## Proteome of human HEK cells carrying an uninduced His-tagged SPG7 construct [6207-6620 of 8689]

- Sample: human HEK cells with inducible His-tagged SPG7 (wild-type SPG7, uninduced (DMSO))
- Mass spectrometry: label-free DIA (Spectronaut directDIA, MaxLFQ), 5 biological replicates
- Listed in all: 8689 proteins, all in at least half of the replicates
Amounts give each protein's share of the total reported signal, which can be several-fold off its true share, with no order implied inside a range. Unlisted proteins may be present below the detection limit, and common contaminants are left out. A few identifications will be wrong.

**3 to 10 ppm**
- Protein AAR2 homolog (AAR2)
- ATP-binding cassette sub-family D member 1 (ABCD1)
- Lysosomal cobalamin transporter ABCD4 (ABCD4)
- (Lyso)-N-acylphosphatidylethanolamine lipase (ABHD4)
- Peroxisomal acyl-coenzyme A oxidase 3 (ACOX3)
- Acyl-coenzyme A synthetase ACSM3, mitochondrial (ACSM3)
- Aminoacylase-1 (ACY1)
- Double-stranded RNA-specific editase 1 (ADARB1)
- Adenylate cyclase type 7 (ADCY7)
- Adhesion G protein-coupled receptor L1 (ADGRL1)
- Activity-dependent neuroprotector homeobox protein 2 (ADNP2)
- Akirin-2 (AKIRIN2)
- UDP-N-acetylglucosamine transferase subunit ALG13 (ALG13)
- Ankyrin repeat domain-containing protein 40 (ANKRD40)
- Acidic leucine-rich nuclear phosphoprotein 32 family member A (ANP32A)
- AP-5 complex subunit mu-1 (AP5M1)
- Amyloid beta precursor protein binding family B member 2 (APBB2)
- ADP-ribosylation factor 1 (ARF1)
- Rho guanine nucleotide exchange factor 25 (ARHGEF25)
- ADP-ribosylation factor-like protein 10 (ARL10)
- ADP-ribosylation factor-like protein 6 (ARL6)
- Arylsulfatase B (ARSB)
- Arf-GAP with SH3 domain, ANK repeat and PH domain-containing protein 2 (ASAP2)
- Argininosuccinate lyase (ASL)
- Single-strand DNA endonuclease ASTE1 (ASTE1)
- Putative Polycomb group protein ASXL2 (ASXL2)
- Mitochondrial inner membrane protease ATP23 homolog (ATP23)
- Probable phospholipid-transporting ATPase IIA (ATP9A)
- Autism susceptibility gene 2 protein (AUTS2)
- Beta-1,4-galactosyltransferase 7 (B4GALT7)
- B9 domain-containing protein 1 (B9D1)
- Beta-secretase 1 (BACE1)
- BBSome complex member BBS2 (BBS2)
- BEN domain-containing protein 7 (BEND7)
- Biogenesis of lysosome-related organelles complex 1 subunit 6 (BLOC1S6)
- Bromodomain-containing protein 9 (BRD9)
- Transcription factor IIIB 50 kDa subunit (BRF2)
- Breast cancer metastasis-suppressor 1-like protein (BRMS1L)
- BRO1 domain-containing protein BROX (BROX)
- BTB/POZ domain-containing protein 10 (BTBD10)
- BTB/POZ domain-containing protein 8 (BTBD8)
- UPF0690 protein C1orf52 (C1orf52)
- Guanine nucleotide exchange factor C9orf72 (C9orf72)
- Splicing factor Cactin (CACTIN)
- Macrophage-capping protein (CAPG)
- Caspase recruitment domain-containing protein 19 (CARD19)
- Coiled-coil domain-containing protein 120 (CCDC120)
- Coiled-coil domain-containing protein 14 (CCDC14)
- Cyclin-L2 (CCNL2)
- Cell cycle progression protein 1 (CCPG1)
- Cell division cycle-associated protein 3 (CDCA3)
- Homeobox protein CDX-2 (CDX2)
- CUGBP Elav-like family member 2 (CELF2)
- Cadherin EGF LAG seven-pass G-type receptor 1 (CELSR1)
- Centrosomal AT-AC splicing factor (CENATAC)
- Centromere protein N (CENPN)
- Centromere protein Q (CENPQ)
- Centrosomal protein of 68 kDa (CEP68)
- Centrosomal protein of 78 kDa (CEP78)
- Cilia- and flagella-associated protein 36 (CFAP36)
- MICOS complex subunit MIC25 (CHCHD6)
- Charged multivesicular body protein 3 (CHMP3)
- Citramalyl-CoA lyase, mitochondrial (CLYBL)
- Collagen alpha-5(IV) chain (COL4A5)
- Collagen alpha-2(VI) chain (COL6A2)
- COMM domain-containing protein 7 (COMMD7)
- Heme A synthase COX15 (COX15)
- Protein cramped-like (CRAMP1)
- Cryptochrome-1 (CRY1)
- Beta/gamma crystallin domain-containing protein 1 (CRYBG1)
- Cortactin-binding protein 2 (CTTNBP2)
- Plasma membrane ascorbate-dependent reductase CYBRD1 (CYBRD1)
- Cytochrome P450 2U1 (CYP2U1)
- Dachshund homolog 1 (DACH1)
- DDB1- and CUL4-associated factor 4 (DCAF4)
- Discoidin, CUB and LCCL domain-containing protein 2 (DCBLD2)
- DCN1-like protein 3 (DCUN1D3)
- DENN domain-containing protein 5A (DENND5A)
- DEP domain-containing protein 1A (DEPDC1)
- Dehydrogenase/reductase SDR family member 1 (DHRS1)
- Divergent protein kinase domain 1B (DIPK1B)
- Rho GTPase-activating protein 7 (DLC1)
- Dematin (DMTN)
- Dedicator of cytokinesis protein 8 (DOCK8)
- Protein DOP1A (DOP1A)
- Dermatan-sulfate epimerase (DSE)
- Dual specificity tyrosine-phosphorylation-regulated kinase 1B (DYRK1B)
- Cilium assembly protein DZIP1 (DZIP1)
- EEF1A lysine methyltransferase 4 (EEF1AKMT4/EEF1AKMT4-ECE2)
- Ephrin-B3 (EFNB3)
- ETS-related transcription factor Elf-2 (ELF2)
- RNA polymerase II elongation factor ELL3 (ELL3)
- Very long chain fatty acid elongase 4 (ELOVL4)
- Elongator complex protein 4 (ELP4)
- Homeobox protein engrailed-2 (EN2)
- Enkurin domain-containing protein 1 (ENKD1)
- Ectopic P granules protein 5 homolog (EPG5)
- EPM2A-interacting protein 1 (EPM2AIP1)
- Elongin BC and Polycomb repressive complex 2-associated protein (EPOP)
- Receptor tyrosine-protein kinase erbB-2 (ERBB2)
- Receptor tyrosine-protein kinase erbB-4 (ERBB4)
- ERI1 exoribonuclease 3 (ERI3)
- Serine/threonine-protein kinase/endoribonuclease IRE1 (ERN1)
- N-acetyltransferase ESCO1 (ESCO1)
- EVI5-like protein (EVI5L)
- Exostosin-1 (EXT1)
- Proteinase-activated receptor 2 (F2RL1)
- Constitutive coactivator of PPAR-gamma-like protein 2 (FAM120C)
- Protein FAM184A (FAM184A)
- Protein FAM76A (FAM76A)
- Protein FAM98C (FAM98C)
- Ubiquitin-like FUBI-ribosomal protein eS30 fusion protein (FAU)
- Fibrillin-2 (FBN2)
- F-box only protein 5 (FBXO5)
- F-box only protein 6 (FBXO6)
- F-BAR and double SH3 domains protein 2 (FCHSD2)
- L-fucose kinase (FCSK)
- Fasciculation and elongation protein zeta-2 (FEZ2)
- Fibroblast growth factor receptor 1 (FGFR1)
- Four and a half LIM domains protein 2 (FHL2)
- Ketosamine-3-kinase (FN3KRP)
- Hepatocyte nuclear factor 3-alpha (FOXA1)
- FERM domain-containing protein 8 (FRMD8)
- Ferritin heavy chain (FTH1)
- Fizzy-related protein homolog (FZR1)
- Beta-1,3-galactosyl-O-glycosyl-glycoprotein beta-1,6-N-acetylglucosaminyltransferase (GCNT1)
- Glutamine--fructose-6-phosphate aminotransferase [isomerizing] 2 (GFPT2)
- Glutathione hydrolase 7 (GGT7)
- Guanine nucleotide-binding protein subunit beta-5 (GNB5)
- G-protein coupled receptor family C group 5 member B (GPRC5B)
- G-protein coupled receptor family C group 5 member C (GPRC5C)
- GRAM domain-containing protein 2B (GRAMD2B)
- GRAM domain-containing protein 4 (GRAMD4)
- Glutamate receptor-interacting protein 1 (GRIP1)
- General transcription factor IIH subunit 1 (GTF2H1)
- Protein GUCD1 (GUCD1)
- Guanylate cyclase soluble subunit alpha-1 (GUCY1A1)
- Hexosaminidase D (HEXD)
- Protein HEXIM2 (HEXIM2)
- Hepatocyte growth factor activator serine protease (HGFAC)
- Protein HID1 (HID1)
- Homer protein homolog 2 (HOMER2)
- Homeobox protein Hox-B7 (HOXB7)
- Homeobox protein Hox-C10 (HOXC10)
- Heparanase (HPSE)
- Heparan-sulfate 6-O-sulfotransferase 2 (HS6ST2)
- Heat shock 70 kDa protein 1-like (HSPA1L)
- Hyccin (HYCC1)
- Hydroxylysine kinase (HYKK)
- Islet cell autoantigen 1 (ICA1)
- Islet cell autoantigen 1-like protein (ICA1L)
- Intraflagellar transport protein 122 homolog (IFT122)
- Phosphatidylinositol polyphosphate 5-phosphatase type IV (INPP5E)
- Integrin beta-1-binding protein 1 (ITGB1BP1)
- Integral membrane protein 2B (ITM2B)
- Inositol-trisphosphate 3-kinase B (ITPKB)
- Janus kinase and microtubule-interacting protein 1 (JAKMIP1)
- Protein Jumonji (JARID2)
- KN motif and ankyrin repeat domain-containing protein 1 (KANK1)
- Histone acetyltransferase KAT5 (KAT5)
- Katanin p60 ATPase-containing subunit A-like 1 (KATNAL1)
- Kelch repeat and BTB domain-containing protein 8 (KBTBD8)
- Protein KHNYN (KHNYN)
- Protein moonraker (KIAA0753)
- Putative monooxygenase p33MONOX (KIAA1191)
- Kinesin-like protein KIF13A (KIF13A)
- Krueppel-like factor 3 (KLF3)
- Kelch-like protein 12 (KLHL12)
- Kelch-like protein 20 (KLHL20)
- Kelch-like protein 21 (KLHL21)
- Lethal(3)malignant brain tumor-like protein 4 (L3MBTL4)
- Laminin subunit beta-2 (LAMB2)
- L-lactate dehydrogenase C chain (LDHC)
- LIM domain-containing protein 2 (LIMD2)
- Octanoyl-[acyl-carrier-protein]:protein N-octanoyltransferase LIPT2, mitochondrial (LIPT2)
- Low-density lipoprotein receptor-related protein 10 (LRP10)
- Lumican (LUM)
- Glycoprotein endo-alpha-1,2-mannosidase (MANEA)
- Dual specificity mitogen-activated protein kinase kinase 3 (MAP2K3)
- Mitogen-activated protein kinase kinase kinase 1 (MAP3K1)
- Mitogen-activated protein kinase kinase kinase 2 (MAP3K2)
- Mitogen-activated protein kinase kinase kinase 5 (MAP3K5)
- Mitogen-activated protein kinase kinase kinase kinase 5 (MAP4K5)
- Methyl-CpG-binding domain protein 4 (MBD4)
- Methyl-CpG-binding domain protein 6 (MBD6)
- Myocyte-specific enhancer factor 2A (MEF2A)
- Tyrosine-protein kinase Mer (MERTK)
- Histidine protein methyltransferase 1 homolog (METTL18)
- Lactadherin (MFGE8)
- Molybdate-anion transporter (MFSD5)
- Methylated-DNA--protein-cysteine methyltransferase (MGMT)
- [F-actin]-monooxygenase MICAL2 (MICAL2)
- Migration and invasion-inhibitory protein (MIIP)
- Misshapen-like kinase 1 (MINK1)
- Tectonic-like complex member MKS1 (MKS1)
- M-phase phosphoprotein 6 (MPHOSPH6)
- Myb/SANT-like DNA-binding domain-containing protein 2 (MSANTD2)
- Myb/SANT-like DNA-binding domain-containing protein 7 (MSANTD7)
- NADH-ubiquinone oxidoreductase chain 4 (MT-ND4)
- Metal regulatory transcription factor 1 (MTF1)
- Phosphatidylinositol-3-phosphate phosphatase MTMR7 (MTMR7)
- Mitochondrial transcription rescue factor 1 (MTRES1)
- Peptide chain release factor 1, mitochondrial (MTRF1)
- Metaxin-3 (MTX3)
- Max-interacting protein 1 (MXI1)
- NEDD4-binding protein 2 (N4BP2)
- N-acetylaspartate synthetase (NAT8L)
- Neurobeachin-like protein 1 (NBEAL1)
- Endonuclease 8-like 2 (NEIL2)
- Serine/threonine-protein kinase Nek3 (NEK3)
- Sialidase-3 (NEU3)
- Endoplasmic reticulum membrane sensor NFE2L1 (NFE2L1)
- Non-homologous end-joining factor 1 (NHEJ1)
- H/ACA ribonucleoprotein complex subunit 2 (NHP2)
- Magnesium transporter NIPA1 (NIPA1)
- Neuroligin-2 (NLGN2)
- Nocturnin (NOCT)
- Nucleolar protein 4 (NOL4)
- GATOR1 complex protein NPRL3 (NPRL3)
- NAD(P)H dehydrogenase [quinone] 1 (NQO1)
- Ribosyldihydronicotinamide dehydrogenase [quinone] (NQO2)
- Oxysterols receptor LXR-beta (NR1H2)
- Protein N-terminal glutamine amidohydrolase (NTAQ1)
- 8-oxo-dGDP phosphatase NUDT18 (NUDT18)
- ORC ubiquitin ligase 1 (OBI1)
- Protein odr-4 homolog (ODR4)
- Opioid growth factor receptor-like protein 1 (OGFRL1)
- OTU domain-containing protein 7A (OTUD7A)
- Platelet-activating factor acetylhydrolase IB subunit alpha2 (PAFAH1B2)
- Platelet-activating factor acetylhydrolase 2, cytoplasmic (PAFAH2)
- Mitochondrial import inner membrane translocase subunit TIM16 (PAM16)
- Pantothenate kinase 1 (PANK1)
- Paired box protein Pax-7 (PAX7)
- Phenazine biosynthesis-like domain-containing protein (PBLD)
- Pre-B-cell leukemia transcription factor 1 (PBX1)
- Pre-B-cell leukemia transcription factor 2 (PBX2)
- Protocadherin-9 (PCDH9)
- 3',5'-cyclic-AMP phosphodiesterase 4D (PDE4D)
- All trans-polyprenyl-diphosphate synthase PDSS1 (PDSS1)
- Peroxisomal trans-2-enoyl-CoA reductase (PECR)
- Peroxisome biogenesis factor 10 (PEX10)
- Peroxisomal membrane protein PEX16 (PEX16)
- Peroxisomal targeting signal 2 receptor (PEX7)
- PH domain leucine-rich repeat-containing protein phosphatase 2 (PHLPP2)
- PRKCA-binding protein (PICK1)
- GPI ethanolamine phosphate transferase 3, catalytic subunit (PIGO)
- Cytoplasmic phosphatidylinositol transfer protein 1 (PITPNC1)
- Cytosolic phospholipase A2 (PLA2G4A)
- 1-phosphatidylinositol 4,5-bisphosphate phosphodiesterase beta-1 (PLCB1)
- 1-phosphatidylinositol 4,5-bisphosphate phosphodiesterase beta-4 (PLCB4)
- Pleckstrin homology domain-containing family G member 3 (PLEKHG3)
- Polyamine-modulated factor 1 (PMF1)
- Patatin-like phospholipase domain-containing protein 2 (PNPLA2)
- Calcium-independent phospholipase A2-gamma (PNPLA8)
- DNA polymerase kappa (POLK)
- Periostin (POSTN)
- Protein phosphatase 1 regulatory subunit 15B (PPP1R15B)
- Serine/threonine-protein phosphatase 2A regulatory subunit B'' subunit alpha (PPP2R3A)
- PRELI domain-containing protein 1, mitochondrial (PRELID1)
- Prolyl endopeptidase-like (PREPL)
- PH and SEC7 domain-containing protein 3 (PSD3)
- Prostaglandin reductase 1 (PTGR1)
- Protein tyrosine phosphatase type IVA 2 (PTP4A2)
- tRNA pseudouridine(38/39) synthase (PUS3)
- PWWP domain-containing protein 2A (PWWP2A)
- Ras-related protein Rab-1A (RAB1A)
- Ras-related protein Rab-32 (RAB32)
- Ras-related protein Rab-36 (RAB36)
- Guanine nucleotide exchange factor for Rab-3A (RAB3IL1)
- Rab-like protein 2A (RABL2A)
- Ras-specific guanine nucleotide-releasing factor RalGPS2 (RALGPS2)
- Ran-binding protein 6 (RANBP6)
- Ras GTPase-activating protein 2 (RASA2)
- Ras association domain-containing protein 5 (RASSF5)
- RNA binding protein fox-1 homolog 3 (RBFOX3/RBFOX2/RBFOX1)
- Retinoblastoma-like protein 2 (RBL2)
- Roquin-2 (RC3H2)
- Arginine-glutamic acid dipeptide repeats protein (RERE)
- RE1-silencing transcription factor (REST)
- Transcription factor RFX3 (RFX3)
- 2-iminobutanoate/2-iminopropanoate deaminase (RIDA)
- Antiviral innate immune response receptor RIG-I (RIGI)
- Serine/threonine-protein kinase RIO3 (RIOK3)
- Ribonuclease T2 (RNASET2)
- E3 ubiquitin ligase RNF121 (RNF121)
- RING finger protein 150 (RNF150)
- E3 ubiquitin-protein ligase RNF166 (RNF166)
- E3 ubiquitin-protein ligase RNF26 (RNF26)
- E3 ubiquitin-protein ligase RNF4 (RNF4)
- E3 ubiquitin-protein ligase NRDP1 (RNF41)
- E3 ubiquitin-protein ligase RNF8 (RNF8)
- Ribonuclease P protein subunit p14 (RPP14)
- Ribosomal protein eS27-like (RPS27L)
- Ras-related protein R-Ras (RRAS)
- RWD domain-containing protein 3 (RWDD3)
- S100P-binding protein (S100PBP)
- Sal-like protein 1 (SALL1)
- Polycomb protein SCMH1 (SCMH1)
- Serologically defined colon cancer antigen 8 (SDCCAG8)
- Protein sidekick-1 (SDK1)
- Sentrin-specific protease 2 (SENP2)
- O-phosphoseryl-tRNA(Sec) selenium transferase (SEPSECS)
- SEC14 domain and spectrin repeat-containing protein 1 (SESTD1)
- Shugoshin 2 (SGO2)
- SH2 domain-containing protein 3C (SH2D3C)
- SH3 domain-binding glutamic acid-rich-like protein 2 (SH3BGRL2)
- SH3 domain-binding protein 5 (SH3BP5)
- SUMO-interacting motif-containing protein 1 (SIMC1)
- SIN3-HDAC complex-associated factor (SINHCAF)
- Sialin (SLC17A5)
- Sodium-dependent phosphate transporter 2 (SLC20A2)
- Organic cation/carnitine transporter 2 (SLC22A5)
- Long-chain fatty acid transport protein 1 (SLC27A1)
- Proton myo-inositol cotransporter (SLC2A13)
- Solute carrier family 2, facilitated glucose transporter member 3 (SLC2A3)
- Sodium/hydrogen exchanger 7 (SLC9A7)
- Schlafen family member 5 (SLFN5)
- Structure-specific endonuclease subunit SLX4 (SLX4)
- Sorting nexin-14 (SNX14)
- Sorting nexin-15 (SNX15)
- Spermatogenesis-associated protein 2-like protein (SPATA2L)
- Signal peptide peptidase-like 2A (SPPL2A)
- Signal peptide peptidase-like 2B (SPPL2B)
- Sprouty-related, EVH1 domain-containing protein 2 (SPRED2)
- Protein sprouty homolog 2 (SPRY2)
- SPRY domain-containing protein 3 (SPRYD3)
- Metalloreductase STEAP2 (STEAP2)
- SCL-interrupting locus protein (STIL)
- Serine/threonine-protein kinase 16 (STK16)
- Striatin-interacting protein 2 (STRIP2)
- Syntaxin-16 (STX16)
- Syntaxin-2 (STX2)
- Syntaxin-8 (STX8)
- Serine/threonine/tyrosine-interacting protein (STYX)
- Synapsin-2 (SYN2)
- Synaptotagmin-11 (SYT11)
- Synaptotagmin-like protein 5 (SYTL5)
- KICSTOR complex protein SZT2 (SZT2)
- Transforming acidic coiled-coil-containing protein 2 (TACC2)
- Tax1-binding protein 1 (TAX1BP1)
- TBC1 domain family member 25 (TBC1D25)
- TBC1 domain family member 31 (TBC1D31)
- Tectonic-2 (TCTN2)
- Tectonin beta-propeller repeat-containing protein 1 (TECPR1)
- Tectonin beta-propeller repeat-containing protein 2 (TECPR2)
- Transcription factor Dp-2 (TFDP2)
- Tigger transposable element-derived protein 5 (TIGD5)
- Mitochondrial import inner membrane translocase subunit Tim8 B (TIMM8B)
- Mitochondrial import inner membrane translocase subunit Tim9 (TIMM9)
- Transmembrane protein 131-like (TMEM131L)
- Transmembrane protein 177 (TMEM177)
- Transmembrane protein 248 (TMEM248)
- Tumor necrosis factor receptor superfamily member 10B (TNFRSF10B)
- Transportin-2 (TNPO2)
- Trinucleotide repeat-containing gene 6C protein (TNRC6C)
- Tripeptidyl-peptidase 1 (TPP1)
- TNF receptor-associated factor 5 (TRAF5)
- Translocating chain-associated membrane protein 1 (TRAM1)
- Translocating chain-associated membrane protein 2 (TRAM2)
- Tripartite motif-containing protein 3 (TRIM3)
- tRNA (adenine(58)-N(1))-methyltransferase non-catalytic subunit TRM6 (TRMT6)
- tRNA (adenine(58)-N(1))-methyltransferase, mitochondrial (TRMT61B)
- Teashirt homolog 1 (TSHZ1)
- Tetratricopeptide repeat protein 17 (TTC17)
- Tubulin monoglutamylase TTLL4 (TTLL4)
- Tubulin delta chain (TUBD1)
- Speckle targeted PIP5K1A-regulated poly(A) polymerase (TUT1)
- Tyrosine-protein kinase receptor TYRO3 (TYRO3)
- Ubiquitin-fold modifier-conjugating enzyme 1 (UFC1)
- Ceramide glucosyltransferase (UGCG)
- Netrin receptor UNC5C (UNC5C)
- Ubiquitin carboxyl-terminal hydrolase 25 (USP25)
- Ubiquitin carboxyl-terminal hydrolase 27 (USP27X)
- Ubiquitin carboxyl-terminal hydrolase 37 (USP37)
- UV-stimulated scaffold protein A (UVSSA)
- Tubulinyl-Tyr carboxypeptidase 1 (VASH1)
- Vascular endothelial zinc finger 1 (VEZF1)
- Actin-binding protein WASF3 (WASF3)
- WD repeat-containing protein 19 (WDR19)
- WD repeat-containing protein 25 (WDR25)
- WD repeat, SAM and U-box domain-containing protein 1 (WDSUB1)
- Winged helix repair factor 1 (WHR1)
- Protein WWC2 (WWC2)
- Transcriptional coactivator YAP1 (YAP1)
- Zinc finger and BTB domain-containing protein 18 (ZBTB18)
- Zinc finger and BTB domain-containing protein 24 (ZBTB24)
- Zinc finger and BTB domain-containing protein 39 (ZBTB39)
- mRNA decay activator protein ZFP36L2 (ZFP36L2)
- Zinc finger FYVE domain-containing protein 9 (ZFYVE9)
- Zinc fingers and homeoboxes protein 3 (ZHX3)
- Zinc finger protein 131 (ZNF131)
- Zinc finger protein 189 (ZNF189)
- Transcriptional repressor RHIT (ZNF205)
- Zinc finger protein 226 (ZNF226)
- Zinc finger protein 260 (ZNF260)
- Zinc finger protein 264 (ZNF264)
- Zinc finger protein 268 (ZNF268)
- Zinc finger protein 280D (ZNF280D)
- Zinc finger protein 3 (ZNF3)
- Zinc finger protein 331 (ZNF331)
- Zinc finger protein 335 (ZNF335)
- Zinc finger protein 419 (ZNF419)
- E3 SUMO-protein ligase ZNF451 (ZNF451)
- Zinc finger protein 536 (ZNF536)
- Zinc finger protein 544 (ZNF544)
- Zinc finger protein 557 (ZNF557)
- Zinc finger protein 569 (ZNF569)
- Zinc finger protein 574 (ZNF574)
- Zinc finger protein 593 (ZNF593)
- Zinc finger protein 711 (ZNF711)
- Zinc finger protein 746 (ZNF746)
- Zinc finger protein 776 (ZNF776)
- Zinc finger protein 814 (ZNF814)
- Zinc finger protein 865 (ZNF865)